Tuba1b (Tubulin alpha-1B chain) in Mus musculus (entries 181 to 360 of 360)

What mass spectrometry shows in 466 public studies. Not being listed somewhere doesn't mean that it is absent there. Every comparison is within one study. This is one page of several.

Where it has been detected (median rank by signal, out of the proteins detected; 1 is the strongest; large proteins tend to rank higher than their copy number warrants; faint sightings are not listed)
* quadriceps muscle; #470 of 3600 (2 studies, 400 to 540)
* mesangial cells; #500 of 3500 (1 study)
* cardiac endothelial cells; #410 of 2100 (1 study)
* blood serum; #290 of 950 (2 studies, 280 to 290)
* soleus muscle; #480 of 1700 (3 studies, 480 to 900)
* oocytes and preimplantation embryos; #620 of 2600 (1 study)
* kidney medullary cells; #830 of 4200 (1 study)
* prostate; #720 of 3100 (2 studies, 45 to 1400)
* blood plasma; #380 of 760 (5 studies, 36 to 680)
* triceps brachii muscle; #610 of 2000 (1 study)
* blastocyst; #640 of 2000 (3 studies, 550 to 840)
* extensor digitorum longus muscle; #610 of 1600 (1 study)
* lacrimal gland; #670 of 1500 (1 study)
* liver sinusoidal endothelial cells; #1500 of 6500 (1 study)
* sperm; #960 of 2700 (1 study)
* rectus femoris muscle; #1000 of 2700 (1 study)
* cortical neurons (Mus musculus with West Nile virus); #1400 of 4800 (1 study)
* intestine; #1400 of 2600 (1 study)
* spermatogonia; #1900 of 4600 (1 study)
* reticulocytes; #1400 of 2000 (1 study)
* spinal cord neural stem cells; #2300 of 5400 (1 study)
* forebrain; #2200 of 4700 (2 studies, 110 to 4200)
* Pfa1 cells; #2300 of 4100 (1 study)

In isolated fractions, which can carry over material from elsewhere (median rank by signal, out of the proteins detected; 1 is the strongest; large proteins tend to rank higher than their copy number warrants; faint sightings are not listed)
* striatum, synaptosomes; #8 of 7800 (1 study)
* brain, synaptosomes; #4 of 1800 (1 study)
* induced regulatory T cells, cell surface; #5 of 2400 (1 study)
* brain, membranes; #7 of 3900 (3 studies, 7 to 19)
* bone marrow, cytoplasm; #12 of 7300 (1 study)
* embryonic stem cells, cytosol; #9 of 3300 (1 study)
* hippocampus, synaptosomes; #12 of 3700 (2 studies, 1 to 24)
* striatum, extracellular vesicles; #6 of 790 (1 study)
* stem cells, chromatin; #15 of 4600 (1 study)
* brain, mitochondria; #14 of 2100 (2 studies, 5 to 22)
* striatum, crude synaptosomes; #9 of 830 (1 study)
* B16-F1 cells, extracellular vesicles; #12 of 1500 (1 study)
* brain, extracellular vesicles; #13 of 1700 (4 studies, 4 to 21)
* bone marrow-derived macrophages, extracellular vesicles; #10 of 830 (1 study)
* 4T1 cells, big extracellular vesicles; #9 of 620 (1 study)
* forebrain, integral membranes; #17 of 1900 (1 study)
* inferior colliculus, synaptosome-enriched P2 fraction; #27 of 4700 (1 study)
* embryonic stem cells, mitotic chromosomes; #22 of 3100 (1 study)
* B16-F10 cells, extracellular vesicles; #17 of 1500 (1 study)
* epiblast stem cells, chromatin; #31 of 4000 (1 study)
* iKras PDAC cells, RNA-bound proteins (OOPS interface); #25 of 2200 (1 study)
* B16-F1R2 cells, extracellular vesicles; #21 of 1500 (1 study)
* mesothelial cells, cytosol; #29 of 2600 (1 study)
* hippocampus, soluble fraction; #22 of 1500 (1 study)
* splenic dendritic cells, plasma membrane; #25 of 1400 (1 study)
* spinal cord, insoluble fraction; #42 of 3800 (1 study)
* bone marrow-derived dendritic cells, phagosomes; #33 of 2300 (1 study)
* hippocampus, FACS-sorted mossy fiber synaptosomes; #36 of 2400 (1 study)
* RAW264.7 cells, phagosomes; #41 of 2800 (1 study)
* early differentiated embryonic stem cells, chromatin; #52 of 4200 (1 study)
* iKras PDAC cells, OOPS organic phase; #42 of 2600 (1 study)
* cytotoxic T cells, culture medium; #27 of 1000 (1 study)
* tail tendon, high salt/SDS extract; #30 of 1100 (1 study)
* 4T1 cells, small extracellular vesicles; #22 of 540 (1 study)
* cytotoxic T cells, extracellular vesicles; #23 of 590 (1 study)
* embryonic stem cells, ribosome pellet; #26 of 730 (1 study)
* MIN6 cells, extracellular vesicles; #35 of 1100 (1 study)
* mesothelial cells, membranes; #66 of 3700 (1 study)
* bone marrow, membranes; #110 of 8500 (1 study)
* kidney, extracted fraction; #58 of 2300 (1 study)
* mouse embryonic fibroblasts, extracellular vesicles; #26 of 380 (1 study)
* intestinal organoids, mitochondria; #70 of 2700 (1 study)
* lung, integral membranes; #63 of 2200 (1 study)
* RAW264.7 cells, culture medium; #39 of 680 (1 study)
* urinary bladder, integral membranes; #66 of 1800 (1 study)
* testis, 80S ribosomes; #58 of 1400 (1 study)
* T cells, extracellular vesicles; #42 of 620 (1 study)
* small intestine, extracellular vesicles; #54 of 900 (1 study)
* SCLC cells, extracellular vesicles; #89 of 2300 (1 study)
* pancreatic stellate cells, culture medium; #30 of 260 (1 study)
* dermal microvascular endothelial cells, extracellular vesicles; #110 of 3300 (1 study)
* brain, mitochondrial-derived vesicles; #35 of 330 (1 study)
* macrophages, ribosomes; #76 of 1400 (1 study)
* splenic dendritic cells, intracellular compartment; #79 of 1500 (1 study)
* embryonic fibroblasts, cell surface; #50 of 570 (1 study)
* spleen, integral membranes; #100 of 2200 (1 study)
* brain, peptide fraction (molecular weight cut-off filtrate); #57 of 630 (1 study)
* MIN6 cells, culture medium; #83 of 1100 (1 study)
* RAW264.7 osteoclast-like cells, extracellular vesicles; #64 of 610 (1 study)
* GT1-7 cells, light organelle pellet; #160 of 3500 (1 study)
* brown adipose tissue, mitochondria; #140 of 2700 (2 studies, 120 to 170)
* heart left ventricle, soluble fraction; #170 of 3800 (1 study)
* embryonic stem cells, ribosome-associated proteins; #77 of 730 (1 study)
* AML12 cells, extracellular vesicles; #44 of 240 (1 study)
* spleen macrophages, culture medium; #49 of 280 (1 study)
* bone marrow-derived macrophages, phagosomes; #140 of 2100 (1 study)
* synaptosomes; #170 of 3000 (1 study)
* intestine, integral membranes; #140 of 1900 (1 study)
* M1 myeloid leukemia cells, cell surface; #94 of 800 (1 study)
* MC38 cells, culture medium; #140 of 1800 (1 study)
* mast cell intracellular traps, secretome; #74 of 440 (1 study)
* liver, extracellular vesicles; #140 of 1400 (1 study)
* mast cells, secretome; #70 of 340 (1 study)
* kidney, integral membranes; #160 of 1700 (1 study)
* blood plasma, extracellular vesicles; #100 of 670 (1 study)
* J774 macrophages, light membranes; #240 of 3100 (1 study)
* TKE2 cells, extracellular vesicles; #160 of 1200 (1 study)
* RAW264.7 cells, exosomes; #130 of 790 (1 study)
* embryonic stem cells, nucleus; #340 of 5400 (2 studies, 320 to 370)
* brain, myelin; #120 of 640 (3 studies, 77 to 260)
* blood serum, extracellular vesicles (Mus musculus with Leishmania infantum); #80 of 280 (1 study)
* brown adipocytes, mitochondria; #280 of 3200 (1 study)
* pancreatic ductal adenocarcinoma cells, integrin adhesion complexes; #100 of 420 (1 study)
* GT1-7 cells, mitochondria; #300 of 3400 (1 study)
* skeletal muscle, integral membranes; #170 of 1100 (1 study)
* cortical neurons, axons; #170 of 1100 (1 study)
* 4T1 cells, microvesicles; #120 of 460 (1 study)
* lung, extracellular vesicles; #300 of 2600 (1 study)
* embryonic fibroblasts, cytoplasm; #260 of 2000 (1 study)
* heart, integral membranes; #190 of 1100 (1 study)
* heart, mitochondria; #240 of 1300 (6 studies, 150 to 360)
* sciatic nerve, myelin; #240 of 1000 (1 study)
* embryonic fibroblasts, membranes; #470 of 3700 (1 study)
* neocortex, 80S ribosomes; #360 of 2200 (1 study)
* heart, membranes; #480 of 3800 (2 studies, 280 to 670)
* embryonic stem cells, nuclear extract; #480 of 3200 (2 studies, 58 to 910)
* placenta, extracellular vesicles; #310 of 1200 (1 study)
* striatum, synaptic membranes; #530 of 2400 (1 study)
* heart, decellularized extracellular matrix; #560 of 2600 (1 study)
* MH-S cells, extracellular vesicles; #740 of 4300 (1 study)
* astrocytes, culture medium; #920 of 3400 (1 study)
* brain, synaptoneurosomes; #1200 of 4300 (1 study)
* cerebral cortex, synaptoneurosomes; #1300 of 5500 (2 studies, 580 to 2100)

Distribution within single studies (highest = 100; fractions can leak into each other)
* telencephalon 100, cerebellum 63, lung 38, heart 36, down to kidney 27
* thymus 100, lung 67, spleen 43, kidney 18
* microglia 100, cultured microglia 48, BV-2 cells 30

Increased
* primary B cells from mouse lymph nodes; activated vs naive: 1.9x (n=3)
* B cells purified from lymph nodes of adult C57BL/6 mice; anti-CD40 + IL-4 (40 h) vs naive: 1.8x (n=3)
* B cells purified from lymph nodes of adult C57BL/6 mice; anti-IgM (40 h) vs naive: 2.8x (n=3)
* B cells purified from lymph nodes of adult C57BL/6 mice; anti-IgM + anti-CD40 (40 h) vs naive: 2.8x (n=3)
* B cells purified from lymph nodes of adult C57BL/6 mice; anti-IgM + anti-CD40 + IL-4 (40 h) vs naive: 2.6x (n=3)
* B cells purified from lymph nodes of adult C57BL/6 mice; anti-IgM + IL-4 (40 h) vs naive: 2.3x (n=3)
* CD8+ T cells from wild-type mice; CD3/CD28 stimulation for 48 h vs not stimulated, Foxk1 knockout: 2.5x (n=4)
* mouse kidney medullary (KM) cells; ethanol vs untreated, in Bbs4 knockout cells: 1.6x (n=3)
* liver of LAP-tTA/tetO-MYC mice; MYC-driven hepatocellular carcinoma (MYC on) vs normal liver (MYC off): 6.3x (n=9)
* liver of mice; partial hepatectomy vs control: 1.5x (n=7)
* lung of adult male C57BL/6 mice; LPS plus insulin vs saline control: 1.5x (n=3)
* naive CD4+ T cells purified from spleens of mice; 24 h activation with anti-CD3/CD28 vs resting, young mice: 1.9x (n=3)
* oocytes isolated from mouse ovaries; postnatal day 5 vs day 2: 2.7x (n=6)
* oocytes isolated from mouse ovaries; postnatal day 10 vs day 5: 1.7x (n=6)
* flow-sorted splenic CD4+ T cells from Plasmodium chabaudi-infected mice at day 6 of infection; activated (CD11a-positive) vs control (CD11a-negative) CD4+ T cells, in wild-type mice: 2x (n=3)
* flow-sorted splenic CD4+ T cells from Plasmodium chabaudi-infected mice at day 6 of infection; activated (CD11a-positive) vs control (CD11a-negative) CD4+ T cells, in P2rx7 knockout mice: 3x (n=3)
* laser-capture microdissected tail tendon bundles of C57BL/6 mouse embryos; embryonic day 14.5 vs embryonic day 12.5: 2.6x (n=3)
* tibialis anterior muscle of adult C57BL/6 mice electroporated with plasmid; MuRF1 overexpression vs empty vector control: 1.5x (n=4)

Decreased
* naive CD4 T cells sorted from lymph nodes of mice; Cct8 knockout vs wild type, resting: 3.2x (n=3)
* naive CD4 T cells sorted from lymph nodes of mice; Cct8 knockout vs wild type, activated 24 h: 4.2x (n=3)
* ribosome-associated proteins enriched by RAPIDASH from mouse E14 embryonic stem cells vs ribosome-containing sucrose cushion pellet from mouse E14 embryonic stem cells; RAPIDASH eluate vs sucrose cushion pellet: 1.4x (n=3)
* epididymal visceral white adipose tissue of mice; 4 weeks high-fat diet then 4 weeks chow vs 8 weeks regular chow: 1.7x (n=5)

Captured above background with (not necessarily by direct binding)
* pull-downs with anti-gephyrin or control binders from cortex and hippocampus lysates of adult C57BL/6J mice vs pull-downs with control IgG from cortex and hippocampus lysates of adult C57BL/6J mice; anti-gephyrin antibody 3B11 pull-down vs control IgG pull-down: 4x (n=3, technical repeats)
* Strep-Tactin pull-downs from short-term expanded primary CD4+ T cells of mice; CD5-OST pull-down vs wild-type control pull-down, not stimulated: 2.6x (n=3)
* Strep-Tactin pull-downs from short-term expanded primary CD4+ T cells of mice; CD5-OST pull-down vs wild-type control pull-down, anti-CD3 and anti-CD4 stimulation for 30 s: 2.8x (n=3)
* Strep-Tactin pull-downs from short-term expanded primary CD4+ T cells of mice; CD5-OST pull-down vs wild-type control pull-down, anti-CD3 and anti-CD4 stimulation for 300 s: 2.1x (n=3)
* Strep-Tactin pull-downs from primary CD4+ T cells of mice; CD2-OST pull-down vs untagged wild-type control, non-stimulated: 2.4x (n=3)
* affinity pull-downs from cultured mouse cells; wild-type bait pull-down vs control pull-down: 2.2x (n=3)
* affinity pull-downs from cultured mouse cells; TBK1 pull-down vs GFP alone: 3.5x (n=8)
* affinity pull-downs from cultured mouse cells; TUBA4A pull-down vs GFP alone: 9.8x (n=8)
* anti-FLAG pull-downs from Atg7 knockout mouse embryonic fibroblasts; ATG7(2) pull-down vs empty vector pull-down: 4.8x (n=3)
* GST pull-downs from nuclear extracts of livers of adult male C57BL/6N mice; GST-Zfp697 pull-down vs GST alone: 2.1x (n=3)
* streptavidin pull-downs from medial forebrain bundle of adult mice with APEX2 expressed in dopaminergic neurons; APEX2 labeling vs APEX2-negative control: 6x (n=4)
* anti-FLAG pull-downs from nuclear extracts of mouse P19 cells expressing Trnp1; FLAG-Trnp1 pull-down vs untagged Trnp1 control: 10x (n=3)
* anti-DDX41 or IgG immunoprecipitates from mouse retina; anti-DDX41 pull-down from wild-type vs IgG control pull-down: 2.4x (n=4)
* streptavidin pull-downs from striatum of adult mice with APEX2 expressed in dopaminergic neurons; APEX2 labeling vs APEX2-negative control: 8.9x (n=4)
* streptavidin pull-downs from ventral midbrain of adult mice with APEX2 expressed in dopaminergic neurons; APEX2 labeling vs APEX2-negative control: 15x (n=4)

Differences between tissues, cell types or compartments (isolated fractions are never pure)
* Mus musculus 4T1 cells; big EVs vs small EVs: 1.9x higher (n=3)
* Mus musculus brain; MDVs vs parental mitochondria, PINK1 wild-type: 3.8x lower (n=3)
* Mus musculus brain; MDVs vs parental mitochondria, PINK1 knockout: 4.3x lower (n=3)
* fractions of E14 mouse embryonic stem cells; nuclear extract vs cytosolic fraction: 6.2x lower (n=2)
* heart tissue of mice; left atrium vs left ventricle: 1.7x higher (n=3)
* Mus musculus; lung vs kidney: 3.2x higher (n=3)
* Mus musculus membranes; lung vs liver: 3.6x higher (n=3)
* Mus musculus; pDC vs cDC1: 2x lower (n=4)
* Mus musculus; telencephalon vs cerebellum: 1.5x higher (n=4)
* Mus musculus; thymus vs spleen: 2x higher (n=3)

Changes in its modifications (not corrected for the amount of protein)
* S158 phosphorylation (P05213): quiescent primary lung fibroblasts from mice, grown to confluence in culture; 32 °C vs 37 °C, both in 350 mOsm/l medium: 3.2x lower (n=2)
* S439 phosphorylation (P05213): quiescent primary lung fibroblasts from mice, grown to confluence in culture; 450 mOsm/l medium vs 350 mOsm/l control, both at 37 °C: 1.6x higher (n=2)
* S48 phosphorylation (P05213): quiescent primary lung fibroblasts from mice, grown to confluence in culture; 450 mOsm/l medium vs 350 mOsm/l control, both at 37 °C: 1.4x higher (n=2)
* S48 phosphorylation (P05213): quiescent primary lung fibroblasts from mice, grown to confluence in culture; 32 °C vs 37 °C, both in 350 mOsm/l medium: 2.1x lower (n=2)